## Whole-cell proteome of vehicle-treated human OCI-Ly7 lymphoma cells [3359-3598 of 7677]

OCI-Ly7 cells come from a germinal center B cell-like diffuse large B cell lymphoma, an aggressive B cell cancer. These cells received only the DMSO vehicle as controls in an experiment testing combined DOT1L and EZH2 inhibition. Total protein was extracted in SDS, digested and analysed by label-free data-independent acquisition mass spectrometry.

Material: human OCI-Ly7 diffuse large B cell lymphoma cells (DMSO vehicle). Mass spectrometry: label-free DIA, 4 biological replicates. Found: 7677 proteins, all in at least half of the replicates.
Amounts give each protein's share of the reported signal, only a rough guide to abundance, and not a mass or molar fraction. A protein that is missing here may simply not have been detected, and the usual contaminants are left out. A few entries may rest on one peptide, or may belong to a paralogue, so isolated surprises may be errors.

3359. DHPS (Deoxyhypusine synthase)  20 ppm
3360. NUDCD3 (NudC domain-containing protein 3)  20 ppm
3361. RCC1L (RCC1-like G exchanging factor-like protein)  20 ppm
3362. ARMT1 (Damage-control phosphatase ARMT1)  20 ppm
3363. SENP3 (Sentrin-specific protease 3)  20 ppm
3364. LARS2 (Leucine--tRNA ligase, mitochondrial)  20 ppm
3365. CEP131 (Centrosomal protein of 131 kDa)  20 ppm
3366. MGAT2 (Alpha-1,6-mannosyl-glycoprotein 2-beta-N-acetylglucosaminyltransferase)  19 ppm
3367. CAST (Calpastatin)  19 ppm
3368. DERPC (Decreased expression in renal and prostate cancer protein)  19 ppm
3369. COIL (Coilin)  19 ppm
3370. EEA1 (Early endosome antigen 1)  19 ppm
3371. CLCN7 (H(+)/Cl(-) exchange transporter 7)  19 ppm
3372. PMF1 (Polyamine-modulated factor 1)  19 ppm
3373. CTSA (Lysosomal protective protein)  19 ppm
3374. KNOP1 (Lysine-rich nucleolar protein 1)  19 ppm
3375. DHTKD1 (2-oxoadipate dehydrogenase complex component E1)  19 ppm
3376. ZNF608 (Zinc finger protein 608)  19 ppm
3377. GEMIN6 (Gem-associated protein 6)  19 ppm
3378. DHX37 (Probable ATP-dependent RNA helicase DHX37)  19 ppm
3379. MSL1 (Male-specific lethal 1 homolog)  19 ppm
3380. FBXL18 (F-box/LRR-repeat protein 18)  19 ppm
3381. ORMDL2/ORMDL1/ORMDL3 (ORM1-like protein 2)  19 ppm
3382. IMP3 (U3 small nucleolar ribonucleoprotein protein IMP3)  19 ppm
3383. CD180 (CD180 antigen)  19 ppm
3384. DNAJC17 (DnaJ homolog subfamily C member 17)  19 ppm
3385. BRIP1 (Fanconi anemia group J protein)  19 ppm
3386. CFL2 (Cofilin-2)  19 ppm
3387. MAVS (Mitochondrial antiviral-signaling protein)  19 ppm
3388. PPIE (Peptidyl-prolyl cis-trans isomerase E)  19 ppm
3389. MICAL1 ([F-actin]-monooxygenase MICAL1)  19 ppm
3390. MSL2 (E3 ubiquitin-protein ligase MSL2)  19 ppm
3391. CFDP1 (Craniofacial development protein 1)  19 ppm
3392. ACSL1 (Long-chain-fatty-acid--CoA ligase 1)  19 ppm
3393. BCS1L (Mitochondrial chaperone BCS1)  19 ppm
3394. ATP6V0C (V-type proton ATPase 16 kDa proteolipid subunit c)  19 ppm
3395. ILVBL (2-hydroxyacyl-CoA lyase 2)  19 ppm
3396. LSM14B (Protein LSM14 homolog B)  19 ppm
3397. EAF2 (ELL-associated factor 2)  19 ppm
3398. SKA3 (Spindle and kinetochore-associated protein 3)  19 ppm
3399. ACYP2 (Acylphosphatase-2)  19 ppm
3400. IGHD (Immunoglobulin heavy constant delta)  19 ppm
3401. MT-ND4 (NADH-ubiquinone oxidoreductase chain 4)  19 ppm
3402. NMI (N-myc-interactor)  19 ppm
3403. FLYWCH2 (FLYWCH family member 2)  19 ppm
3404. ASCC1 (Activating signal cointegrator 1 complex subunit 1)  19 ppm
3405. NRF1 (Nuclear respiratory factor 1)  19 ppm
3406. PDHX (Pyruvate dehydrogenase protein X component, mitochondrial)  19 ppm
3407. ARID1B (AT-rich interactive domain-containing protein 1B)  19 ppm
3408. ABR (Active breakpoint cluster region-related protein)  19 ppm
3409. INTS6 (Integrator complex subunit 6)  19 ppm
3410. GCSAM (Germinal center-associated signaling and motility protein)  19 ppm
3411. FKBP7 (Peptidyl-prolyl cis-trans isomerase FKBP7)  19 ppm
3412. DIP2B (Disco-interacting protein 2 homolog B)  19 ppm
3413. CCS (Copper chaperone for superoxide dismutase)  19 ppm
3414. AARSD1 (Alanyl-tRNA editing protein Aarsd1)  19 ppm
3415. MED27 (Mediator of RNA polymerase II transcription subunit 27)  19 ppm
3416. COQ5 (2-methoxy-6-polyprenyl-1,4-benzoquinol methylase, mitochondrial)  19 ppm
3417. TACC1 (Transforming acidic coiled-coil-containing protein 1)  19 ppm
3418. RPUSD2 (Pseudouridylate synthase RPUSD2)  19 ppm
3419. ARMCX3 (Armadillo repeat-containing X-linked protein 3)  19 ppm
3420. SETD3 (Actin-histidine N-methyltransferase)  19 ppm
3421. RAB5B (Ras-related protein Rab-5B)  19 ppm
3422. RRAGC (Ras-related GTP-binding protein C)  19 ppm
3423. PRORP (Mitochondrial ribonuclease P catalytic subunit)  19 ppm
3424. CYP20A1 (Cytochrome P450 20A1)  19 ppm
3425. NACC1 (Nucleus accumbens-associated protein 1)  19 ppm
3426. COX6A1 (Cytochrome c oxidase subunit 6A1, mitochondrial)  19 ppm
3427. LRRC58 (Leucine-rich repeat-containing protein 58)  19 ppm
3428. MCAT (Malonyl-CoA-acyl carrier protein transacylase, mitochondrial)  19 ppm
3429. CHAF1A (Chromatin assembly factor 1 subunit A)  19 ppm
3430. TBL2 (Transducin beta-like protein 2)  19 ppm
3431. MRPL2 (Large ribosomal subunit protein uL2m)  19 ppm
3432. MAP7D1 (MAP7 domain-containing protein 1)  19 ppm
3433. ABI3 (ABI gene family member 3)  19 ppm
3434. VMA22 (Vacuolar ATPase assembly protein VMA22)  19 ppm
3435. USP8 (Ubiquitin carboxyl-terminal hydrolase 8)  19 ppm
3436. DBT (Lipoamide acyltransferase component of branched-chain alpha-keto acid dehydrogenase complex, mitochondrial)  19 ppm
3437. FYTTD1 (UAP56-interacting factor)  19 ppm
3438. CCDC137 (Coiled-coil domain-containing protein 137)  19 ppm
3439. ZFP91 (E3 ubiquitin-protein ligase ZFP91)  19 ppm
3440. HPF1 (Histone PARylation factor 1)  19 ppm
3441. RAD18 (E3 ubiquitin-protein ligase RAD18)  19 ppm
3442. ALDH2 (Aldehyde dehydrogenase, mitochondrial)  19 ppm
3443. AMDHD2 (N-acetylglucosamine-6-phosphate deacetylase)  19 ppm
3444. PLEKHG1 (Pleckstrin homology domain-containing family G member 1)  19 ppm
3445. SCML2 (Sex comb on midleg-like protein 2)  19 ppm
3446. MRPL54 (Large ribosomal subunit protein mL54)  19 ppm
3447. RBMX2 (RNA-binding motif protein, X-linked 2)  19 ppm
3448. SORT1 (Sortilin)  19 ppm
3449. MRPS17 (Small ribosomal subunit protein uS17m)  19 ppm
3450. GID8 (Glucose-induced degradation protein 8 homolog)  19 ppm
3451. MAPK14 (Mitogen-activated protein kinase 14)  19 ppm
3452. WDR75 (WD repeat-containing protein 75)  19 ppm
3453. CNOT10 (CCR4-NOT transcription complex subunit 10)  19 ppm
3454. CTSC (Dipeptidyl peptidase 1)  19 ppm
3455. SPIN1 (Spindlin-1)  19 ppm
3456. ZNF691 (Zinc finger protein 691)  19 ppm
3457. FANCA (Fanconi anemia group A protein)  19 ppm
3458. TOR1AIP2 (Torsin-1A-interacting protein 2)  19 ppm
3459. THAP12 (52 kDa repressor of the inhibitor of the protein kinase)  19 ppm
3460. FSD1 (Fibronectin type III and SPRY domain-containing protein 1)  19 ppm
3461. LMCD1 (LIM and cysteine-rich domains protein 1)  18 ppm
3462. LRPAP1 (Alpha-2-macroglobulin receptor-associated protein)  18 ppm
3463. DHRS1 (Dehydrogenase/reductase SDR family member 1)  18 ppm
3464. LMF2 (Lipase maturation factor 2)  18 ppm
3465. RBM4B (RNA-binding protein 4B)  18 ppm
3466. CDK7 (Cyclin-dependent kinase 7)  18 ppm
3467. YEATS4 (YEATS domain-containing protein 4)  18 ppm
3468. DTX1 (E3 ubiquitin-protein ligase DTX1)  18 ppm
3469. PFDN1 (Prefoldin subunit 1)  18 ppm
3470. NUBP1 (Cytosolic Fe-S cluster assembly factor NUBP1)  18 ppm
3471. CDK12 (Cyclin-dependent kinase 12)  18 ppm
3472. CDIPT (CDP-diacylglycerol--inositol 3-phosphatidyltransferase)  18 ppm
3473. DAPP1 (Dual adapter for phosphotyrosine and 3-phosphotyrosine and 3-phosphoinositide)  18 ppm
3474. MARCHF5 (E3 ubiquitin-protein ligase MARCHF5)  18 ppm
3475. TIMM8B (Mitochondrial import inner membrane translocase subunit Tim8 B)  18 ppm
3476. ALDH3A2 (Aldehyde dehydrogenase family 3 member A2)  18 ppm
3477. CIAO2A (Cytosolic iron-sulfur assembly component 2A)  18 ppm
3478. TBK1 (Serine/threonine-protein kinase TBK1)  18 ppm
3479. ROCK2 (Rho-associated protein kinase 2)  18 ppm
3480. CC2D1A (Coiled-coil and C2 domain-containing protein 1A)  18 ppm
3481. DTL (Denticleless protein homolog)  18 ppm
3482. MED23 (Mediator of RNA polymerase II transcription subunit 23)  18 ppm
3483. MRPL35 (Large ribosomal subunit protein bL35m)  18 ppm
3484. ADPRS (ADP-ribosylhydrolase ARH3)  18 ppm
3485. ZMYND8 (MYND-type zinc finger-containing chromatin reader ZMYND8)  18 ppm
3486. CTDP1 (RNA polymerase II subunit A C-terminal domain phosphatase)  18 ppm
3487. PTGES2 (Prostaglandin E synthase 2)  18 ppm
3488. SUGP1 (SURP and G-patch domain-containing protein 1)  18 ppm
3489. ICAM3 (Intercellular adhesion molecule 3)  18 ppm
3490. PHPT1 (14 kDa phosphohistidine phosphatase)  18 ppm
3491. ATAD2 (ATPase family AAA domain-containing protein 2)  18 ppm
3492. CASP7 (Caspase-7)  18 ppm
3493. MPHOSPH6 (M-phase phosphoprotein 6)  18 ppm
3494. NSUN4 (5-cytosine rRNA methyltransferase NSUN4)  18 ppm
3495. SMC5 (Structural maintenance of chromosomes protein 5)  18 ppm
3496. MALT1 (Mucosa-associated lymphoid tissue lymphoma translocation protein 1)  18 ppm
3497. VPS33B (Vacuolar protein sorting-associated protein 33B)  18 ppm
3498. HECTD3 (E3 ubiquitin-protein ligase HECTD3)  18 ppm
3499. ARMC8 (Armadillo repeat-containing protein 8)  18 ppm
3500. FBXO22 (F-box only protein 22)  18 ppm
3501. NADK (NAD kinase)  18 ppm
3502. HEXIM1 (Protein HEXIM1)  18 ppm
3503. BCL2L13 (Bcl-2-like protein 13)  18 ppm
3504. FNTA (Protein farnesyltransferase/geranylgeranyltransferase type-1 subunit alpha)  18 ppm
3505. FOXP1 (Forkhead box protein P1)  18 ppm
3506. TIMM29 (Mitochondrial import inner membrane translocase subunit Tim29)  18 ppm
3507. MED6 (Mediator of RNA polymerase II transcription subunit 6)  18 ppm
3508. CAPN7 (Calpain-7)  18 ppm
3509. EXOC4 (Exocyst complex component 4)  18 ppm
3510. MT-ATP8 (ATP synthase F(0) complex subunit 8)  18 ppm
3511. FAM76B (Protein FAM76B)  18 ppm
3512. SLC39A14 (Metal cation symporter ZIP14)  18 ppm
3513. FUNDC2 (FUN14 domain-containing protein 2)  18 ppm
3514. NDUFA11 (NADH dehydrogenase [ubiquinone] 1 alpha subcomplex subunit 11)  18 ppm
3515. MRRF (Ribosome-recycling factor, mitochondrial)  18 ppm
3516. ZC3H13 (Zinc finger CCCH domain-containing protein 13)  18 ppm
3517. FASTKD5 (FAST kinase domain-containing protein 5, mitochondrial)  18 ppm
3518. HEATR5B (HEAT repeat-containing protein 5B)  18 ppm
3519. PMS2 (Mismatch repair endonuclease PMS2)  18 ppm
3520. ABCC1 (Multidrug resistance-associated protein 1)  18 ppm
3521. P2RY8 (S-geranylgeranyl-glutathione receptor P2RY8)  18 ppm
3522. TMUB1 (Transmembrane and ubiquitin-like domain-containing protein 1)  18 ppm
3523. PURB (Transcriptional regulator protein Pur-beta)  18 ppm
3524. MTMR6 (Phosphatidylinositol-3,5-bisphosphate 3-phosphatase MTMR6)  18 ppm
3525. ECT2 (Protein ECT2)  18 ppm
3526. CALCOCO2 (Calcium-binding and coiled-coil domain-containing protein 2)  18 ppm
3527. TIMM17B (Mitochondrial import inner membrane translocase subunit Tim17-B)  18 ppm
3528. FTO (Alpha-ketoglutarate-dependent dioxygenase FTO)  18 ppm
3529. CEP41 (Centrosomal protein of 41 kDa)  18 ppm
3530. SAP130 (Histone deacetylase complex subunit SAP130)  18 ppm
3531. UROD (Uroporphyrinogen decarboxylase)  18 ppm
3532. RRAGA (Ras-related GTP-binding protein A)  18 ppm
3533. RAB24 (Ras-related protein Rab-24)  18 ppm
3534. NME7 (Nucleoside diphosphate kinase homolog 7)  18 ppm
3535. HIBADH (3-hydroxyisobutyrate dehydrogenase, mitochondrial)  18 ppm
3536. MMGT1 (ER membrane protein complex subunit 5)  18 ppm
3537. NLE1 (Notchless protein homolog 1)  18 ppm
3538. RBM7 (RNA-binding protein 7)  18 ppm
3539. TMEM258 (Dolichyl-diphosphooligosaccharide--protein glycosyltransferase subunit TMEM258)  18 ppm
3540. ADD3 (Gamma-adducin)  18 ppm
3541. ZC3H8 (Zinc finger CCCH domain-containing protein 8)  18 ppm
3542. WASH3P/WASH2P (Putative WAS protein family homolog 3)  18 ppm
3543. RABGEF1 (Rab5 GDP/GTP exchange factor)  18 ppm
3544. CTSZ (Cathepsin Z)  18 ppm
3545. OSBPL10 (Oxysterol-binding protein-related protein 10)  18 ppm
3546. TFB2M (Dimethyladenosine transferase 2, mitochondrial)  18 ppm
3547. UTP25 (U3 small nucleolar RNA-associated protein 25 homolog)  18 ppm
3548. MED17 (Mediator of RNA polymerase II transcription subunit 17)  18 ppm
3549. OGT (UDP-N-acetylglucosamine--peptide N-acetylglucosaminyltransferase 110 kDa subunit)  18 ppm
3550. BOD1L1 (Biorientation of chromosomes in cell division protein 1-like 1)  18 ppm
3551. TDP1 (Tyrosyl-DNA phosphodiesterase 1)  18 ppm
3552. NCF2 (Neutrophil cytosol factor 2)  18 ppm
3553. EXOC2 (Exocyst complex component 2)  18 ppm
3554. TRAPPC2L (Trafficking protein particle complex subunit 2-like protein)  18 ppm
3555. MTHFR (Methylenetetrahydrofolate reductase (NADPH))  18 ppm
3556. ELOVL1 (Very long chain fatty acid elongase 1)  18 ppm
3557. SNX15 (Sorting nexin-15)  17 ppm
3558. DECR2 (Peroxisomal 2,4-dienoyl-CoA reductase [(3E)-enoyl-CoA-producing])  17 ppm
3559. BPTF (Nucleosome-remodeling factor subunit BPTF)  17 ppm
3560. BUB1 (Mitotic checkpoint serine/threonine-protein kinase BUB1)  17 ppm
3561. DOCK11 (Dedicator of cytokinesis protein 11)  17 ppm
3562. PIGT (GPI-anchor transamidase component PIGT)  17 ppm
3563. DNAJC12 (DnaJ homolog subfamily C member 12)  17 ppm
3564. BIN3 (Bridging integrator 3)  17 ppm
3565. CCNK (Cyclin-K)  17 ppm
3566. ENY2 (Transcription and mRNA export factor ENY2)  17 ppm
3567. MADD (MAP kinase-activating death domain protein)  17 ppm
3568. NSUN5/NSUN5P2 (28S rRNA (cytosine-C(5))-methyltransferase)  17 ppm
3569. PTTG1IP (Pituitary tumor-transforming gene 1 protein-interacting protein)  17 ppm
3570. PATL1 (Protein PAT1 homolog 1)  17 ppm
3571. RAD51AP1 (RAD51-associated protein 1)  17 ppm
3572. CREG1 (Protein CREG1)  17 ppm
3573. LSR (Lipolysis-stimulated lipoprotein receptor)  17 ppm
3574. SH3BP1/BARGIN (SH3 domain-binding protein 1)  17 ppm
3575. SMIM12 (Small integral membrane protein 12)  17 ppm
3576. MBD4 (Methyl-CpG-binding domain protein 4)  17 ppm
3577. COX7A2 (Cytochrome c oxidase subunit 7A2, mitochondrial)  17 ppm
3578. ZNRF2 (E3 ubiquitin-protein ligase ZNRF2)  17 ppm
3579. POLR3C (DNA-directed RNA polymerase III subunit RPC3)  17 ppm
3580. ORC3 (Origin recognition complex subunit 3)  17 ppm
3581. MCRIP1 (Mapk-regulated corepressor-interacting protein 1)  17 ppm
3582. MTCH1 (Mitochondrial carrier homolog 1)  17 ppm
3583. STS (Steryl-sulfatase)  17 ppm
3584. MIS18A (Protein Mis18-alpha)  17 ppm
3585. TMEM161A (Transmembrane protein 161A)  17 ppm
3586. FER (Tyrosine-protein kinase Fer)  17 ppm
3587. TOP3A (DNA topoisomerase 3-alpha)  17 ppm
3588. RAD54L (DNA repair and recombination protein RAD54-like)  17 ppm
3589. CENPH (Centromere protein H)  17 ppm
3590. RASGRP2 (RAS guanyl-releasing protein 2)  17 ppm
3591. ARAP1 (Arf-GAP with Rho-GAP domain, ANK repeat and PH domain-containing protein 1)  17 ppm
3592. XPO6 (Exportin-6)  17 ppm
3593. INTS9 (Integrator complex subunit 9)  17 ppm
3594. PPM1F (Protein phosphatase 1F)  17 ppm
3595. FAM193A (Protein FAM193A)  17 ppm
3596. GFM2 (Ribosome-releasing factor 2, mitochondrial)  17 ppm
3597. AKAP8L (A-kinase anchor protein 8-like)  17 ppm
3598. MTRR (Methionine synthase reductase)  17 ppm